## Pyrococcus furiosus speH S-adenosylmethionine decarboxylase proenzyme [Q8TZQ6]

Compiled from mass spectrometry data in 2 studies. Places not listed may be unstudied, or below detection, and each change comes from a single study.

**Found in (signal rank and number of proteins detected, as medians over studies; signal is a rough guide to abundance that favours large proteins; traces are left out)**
cultured cells: no. 210 of 780 (2 studies, 150 to 270)

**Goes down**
Pyrococcus furiosus DSM 3638 cells; severe heat shock (1 h) vs control: 1.7x (n=2)
Pyrococcus furiosus DSM 3638 cells; severe heat shock (2 h) vs control: 1.8x (n=2)
Pyrococcus furiosus DSM 3638 cells; severe heat shock (3 h) vs control: 1.8x (n=2)